Rhodotorula toruloides RHTO_00450 (Glutathione S-transferase)

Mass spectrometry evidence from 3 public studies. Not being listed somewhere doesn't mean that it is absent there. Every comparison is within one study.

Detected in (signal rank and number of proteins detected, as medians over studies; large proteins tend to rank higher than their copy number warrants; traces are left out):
  cultured cells	no. 960 of 2800 (3 studies, 750 to 1600)

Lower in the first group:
  xylose vs glucose as sole carbon source [Rhodotorula toruloides CBS 14 cells grown in batch bioreactor cultures under nitrogen limitation]: 2.1× (n=3)
  xylose vs glucose as carbon source, exponential phase [Rhodotorula toruloides CCT 7815 cells grown in batch bioreactors in chemically defined mineral medium]: 6.9× (n=2)